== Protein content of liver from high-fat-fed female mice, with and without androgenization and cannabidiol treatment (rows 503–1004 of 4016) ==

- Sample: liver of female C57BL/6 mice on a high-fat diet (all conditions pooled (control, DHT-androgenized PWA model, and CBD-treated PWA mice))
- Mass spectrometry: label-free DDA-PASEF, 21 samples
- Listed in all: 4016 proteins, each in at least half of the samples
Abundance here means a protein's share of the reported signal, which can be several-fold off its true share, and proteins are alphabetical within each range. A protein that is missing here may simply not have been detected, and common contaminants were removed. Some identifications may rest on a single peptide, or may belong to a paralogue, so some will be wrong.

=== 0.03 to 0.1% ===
- Hacl1
- Sult2a8

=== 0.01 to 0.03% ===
- Aacs
- Aars1
- Abat
- Abracl
- Acad10
- Acad8
- Acbd5
- Acly
- Aco1
- Acot1
- Acot13
- Acsl6
- Acss2
- Acta2
- Actn4
- Acy1
- Acy3
- Adi1
- Agmat
- Agxt2
- Ahsa1
- Aifm1
- Ak4
- Akr1d1
- Alad
- Alcam
- Amacr
- Amdhd1
- Amotl2
- Anpep
- Anxa2
- Api5
- Apoa2
- Apoa4
- Apoc1
- Apoc4
- Apoo
- Arcn1
- Arf3/Arf1
- Arfgap2
- Arhgdia
- Arpc3
- Arpc4
- Asah1
- Asb6
- Asgr2
- Atad3a
- Atox1
- Atp1a2
- Atp2a2
- Atp5mj
- Atp5pf
- Baat
- Bag6
- Bbox1
- Btf3l4
- C1qbp
- Ca2
- Calu
- Cand1
- Caprin1
- Capza1
- Capzb
- Catspere
- Cbs
- Cct2
- Cct3
- Cct4
- Cct6a
- Cct7
- Cdh2
- Cfl1
- Cisd1
- Clint1
- Clpx
- Cltb
- Cltc
- Clybl
- Cmbl
- Coa3
- Coasy
- Copa
- Copb1
- Copb2
- Coq8a
- Cotl1
- Cox6a1
- Cpox
- Cpq
- Cpt1a
- Crkl
- Ctnna1
- Ctsa
- Ctsb
- Ctsh
- Cttn
- Cuta
- Cyb5b
- Cyp1a2
- Cyp2c23
- Cyp2c37
- Cyp2c38
- Cyp2c50
- Cyp2c70
- Cyp2d11
- Cyp2f2
- Cyp3a11
- Cyp3a13
- Dars1
- Dctn2
- Dcxr
- Ddx5
- Decr2
- Dhdh
- Dhfr
- Dhrs1
- Dhrs4
- Dhx9
- Dlg1
- Dnaja1
- Dnaja3
- Dnajb11
- Dnajc3
- Dpyd
- Dpys
- Dstn
- Dynll1
- Ebp
- Ech1
- Echdc2
- Echdc3
- Eci2
- Ehd3
- Eif1
- Eif1a
- Eif2s2
- Eif3f
- Eif3g
- Eif3j1/Eif3j2
- Eif4a1
- Eif4b
- Eif4h
- Eif5
- Elavl1
- Endog
- Eppk1
- Eprs1
- Erp29
- Ethe1
- Ewsr1
- Fahd1
- Fahd2a
- Fcgr2
- Fdps
- Fkbp1a
- Fkbp3
- Flnb
- Fmo1
- Fn1
- Fth1
- Fxn
- G3bp1
- G3bp2
- Galk1
- Gamt
- Gc
- Gck
- Gclc
- Gclm
- Gdi2
- Gk
- Glod4
- Glrx
- Glrx3
- Glrx5
- Glyctk
- Gne
- Gng12
- Gng5
- Gpd1l
- Gpd2
- Gphn
- Gpi
- Gpt2
- Gsdmd
- Gss
- Gsta4
- Gstm6
- Gstp2
- Gstt2
- Gstt3
- H1-0
- H1-2
- H2-D1
- H6pd
- Hal
- Has1
- Hdgf
- Hdgfl2
- Hdhd3
- Hebp1
- Hibch
- Hk3
- Hnrnpa0
- Hnrnpa1
- Hnrnpc
- Hnrnph1
- Hnrnpl
- Hnrnpm
- Hprt1
- Hpx
- Hrg
- Hsd17b12
- Hsd17b13
- Hsd17b2
- Hsd17b6
- Hsd17b8
- Hsd3b3
- Hspg2
- Hyou1
- Iah1
- Ide
- Idh3a
- Idi1
- Iigp1
- Immt
- Iqgap2
- Irf3
- Itgb1
- Itgb6
- Iyd
- Keg1
- Khsrp
- Kmo
- Kng1
- Kyat3
- Kynu
- Lamp1
- Lasp1
- Lcp1
- Ldhd
- Letm1
- Lgals1
- Lman1
- Lman2
- Lmna
- Lmnb2
- Lonp1
- Lsm3
- Lypla2
- Mal2
- Manf
- Map3k9
- Mapk14
- Mcfd2
- Mesd
- Mien1
- Mlec
- Mogs
- Mpst
- Mrpl19
- Msn
- Mtarc1
- Mtdh
- Mtpn
- Mtrex
- Myg1
- Myl12b
- Myo1b
- Nadk2
- Nampt
- Nap1l4
- Naprt
- Nat8f1
- Nat8f2
- Naxe
- Ndufa10
- Ndufa7
- Ndufab1
- Ndufb11
- Ndufb4
- Ndufb6
- Ndufb7
- Ndufb9
- Ndufs2
- Ndufs3
- Ndufs5
- Ndufs6
- Ndufs8
- Ndufv1
- Nfu1
- Npm1
- Nqo2
- Nsfl1c
- Nucb1
- Nudc
- Ociad1
- Ola1
- Oplah
- Pa2g4
- Pacsin2
- Papss2
- Pbrm1
- Pcbd2
- Pcbp2
- Pcca
- Pccb
- Pck1
- Pctp
- Pcyt2
- Pdap1
- Pdcd6ip
- Pdhb
- Pdhx
- Pdia5
- Pdlim1
- Pdxk
- Pdzk1
- Pecr
- Pex14
- Pfdn2
- Pgam2
- Pgd
- Phyh
- Pigr
- Pla2g12b
- Plpbp
- Pls3
- Pm20d1
- Pmm2
- Pmpcb
- Pon1
- Ppa2
- Ppid
- Ppif
- Ppt1
- Prdx4
- Prelp
- Prodh
- Psap
- Psma2
- Psma3
- Psma4
- Psma6
- Psmb1
- Psmb2
- Psmb4
- Psmb6
- Psmb7
- Psmc1
- Psmc2
- Psmc3
- Psmd11
- Psmd13
- Psmd2
- Psmd7
- Psmd9
- Psme2
- Ptbp1
- Ptbp3
- Pter
- Ptges3
- Ptgr2
- Ptgr3
- Ptms
- Puf60
- Pura
- Pzp
- Qprt
- Rab18
- Rab5c
- Ran
- Ranbp1
- Rap1a
- Rap1b
- Rbmxl1
- Rmdn3
- Rnh1
- Rpl10
- Rpl10a
- Rpl14
- Rpl15
- Rpl17
- Rpl23
- Rpl28
- Rpl3
- Rpl34
- Rpl35
- Rpl35a
- Rpl38
- Rpl5
- Rpl8
- Rpl9
- Rpn2
- Rps10
- Rps11
- Rps13
- Rps15
- Rps2
- Rps21
- Rps23
- Rps26
- Rps27
- Rps27l
- Rps7
- RTRAF
- S100a10
- Sarnp
- Scarb1
- Scarb2
- Sdha
- Sdhc
- Sds
- Sec11a
- Sec14l4
- Sec31a
- Sephs2
- Serbp1
- Set
- Sfpq
- Sfxn1
- Sh3bgrl
- Slc10a1
- Slc22a27
- Slc25a1
- Slc25a10
- Slc25a11
- Slc25a15
- Slc25a22
- Slc2a2
- Snrpd3
- Snu13
- Snx2
- Snx3
- Snx5
- Sptan1
- Sptbn1
- Sri
- Srp68
- Srsf4
- Srsf6
- Srsf7
- Ssr3
- Ssr4
- Stbd1
- Stt3a
- Suclg1
- Sult1d1
- Sumo3
- Syncrip
- Tagln2
- Tars1
- Tbca
- Tcp1
- Tfam
- Tgm2
- Timm10
- Tln1
- Tmed10
- Tmed4
- Tmed5
- Tmed9
- Tmt1b
- Tomm70
- Tpd52l2
- Tpm4
- Tpp2
- Trap1
- Trim28
- Trmt112
- Ttc38
- Ttpa
- Tubb3
- Tubb5
- Txndc12
- Txndc17
- Txndc5
- Txnl1
- Txnrd1
- Uba1
- Ube2d3/Ube2d2/Ube2d2b
- Ube2l3
- Ubqln1
- Ufm1
- Ugdh
- Ugt1a6
- Ugt3a2
- Uqcr10
- Urad
- Usp5
- Vcl
- Vdac2
- Vdac3
- Vtn
- Vwa8
- Wbp2
- Wdr1
- Xdh
- Yars1
- Zc3h6